## Saccharomyces cerevisiae Protein ROG3 (ROG3)

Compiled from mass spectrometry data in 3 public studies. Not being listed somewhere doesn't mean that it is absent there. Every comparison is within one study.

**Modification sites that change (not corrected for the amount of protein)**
- S126 phosphorylation (P43602): Saccharomyces cerevisiae wild-type cells grown in synthetic dextrose complete medium; nitrogen starvation vs exponential growth, wild type: 2.5× lower (n=6)
- S151 phosphorylation (P43602): Saccharomyces cerevisiae cells grown in synthetic dextrose complete medium; rapamycin for 1 h vs untreated, in npr1 deletion cells: 1.9× higher (n=3)
- S431 phosphorylation (P43602): Saccharomyces cerevisiae cells grown in synthetic dextrose complete medium; rapamycin for 1 h vs untreated, in npr1 deletion cells: 2.6× higher (n=3)
- S431 phosphorylation (P43602): Saccharomyces cerevisiae cells grown in SD medium; 8 days of starvation vs exponential growth, both untreated: quantified only in day 8 untreated (n=3)
- S435 phosphorylation (P43602): Saccharomyces cerevisiae wild-type cells grown in synthetic dextrose complete medium; nitrogen starvation vs exponential growth, wild type: 1.7× lower (n=6)
- S473 phosphorylation (P43602): Saccharomyces cerevisiae cells grown in synthetic dextrose complete medium; rapamycin for 1 h vs untreated, in npr1 deletion cells: 2.4× higher (n=3)
- S473 phosphorylation (P43602): Saccharomyces cerevisiae cells grown in SD medium; 8 days of starvation vs exponential growth, both untreated: quantified only in day 8 untreated (n=3)
- S475 phosphorylation (P43602): Saccharomyces cerevisiae cells grown in SD medium; 8 days of starvation vs exponential growth, both untreated: quantified only in day 8 untreated (n=3)
- S475 phosphorylation (P43602): Saccharomyces cerevisiae wild-type cells grown in synthetic dextrose complete medium; nitrogen starvation vs exponential growth, wild type: 1.5× lower (n=6)
- S537 phosphorylation (P43602): Saccharomyces cerevisiae cells grown in synthetic dextrose complete medium; rapamycin for 1 h vs untreated, in npr1 deletion cells: 1.7× higher (n=3)
- S537 phosphorylation (P43602): Saccharomyces cerevisiae wild-type cells grown in synthetic dextrose complete medium; nitrogen starvation vs exponential growth, wild type: 2× higher (n=6)
- S699 phosphorylation (P43602): Saccharomyces cerevisiae wild-type cells grown in synthetic dextrose complete medium; nitrogen starvation vs exponential growth, wild type: 8× higher (n=6)